Title: OSBPL8 (Oxysterol-binding protein) in Bos taurus

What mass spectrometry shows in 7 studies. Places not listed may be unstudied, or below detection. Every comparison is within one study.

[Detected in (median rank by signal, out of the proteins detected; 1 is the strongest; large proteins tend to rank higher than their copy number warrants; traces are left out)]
4-6 cell embryo | rank 980 of 1600 (1 study)
embryo | rank 1000 of 1700 (1 study)
8-12 cell embryo | rank 1000 of 1600 (1 study)
blastocyst | rank 1200 of 2000 (1 study)
kidney | rank 2100 of 5200 (1 study)
anterior pituitary | rank 1900 of 3800 (1 study)
testis | rank 2700 of 4400 (1 study)
arcuate nucleus | rank 2700 of 4300 (1 study)
granulosa cells | rank 2700 of 4100 (1 study)